Title: CPE – Carboxypeptidase E in Sus scrofa

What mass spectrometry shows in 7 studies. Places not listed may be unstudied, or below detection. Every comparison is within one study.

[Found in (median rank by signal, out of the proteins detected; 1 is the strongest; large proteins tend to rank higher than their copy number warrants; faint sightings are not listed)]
cerebrospinal fluid — #48 of 740 (1 study)
anterior pituitary cells — #470 of 6400 (1 study)
caudate nucleus — #480 of 5100 (1 study)
cerebral cortex — #730 of 4600 (1 study)
pancreas — #930 of 6500 (2 studies, 820 to 1000)
sperm — #1100 of 1700 (1 study)
sperm — #1200 of 1800 (1 study)

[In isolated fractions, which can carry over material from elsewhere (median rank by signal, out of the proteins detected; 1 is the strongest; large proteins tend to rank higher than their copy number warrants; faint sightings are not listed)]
seminal plasma, extracellular vesicles — #220 of 1200 (1 study)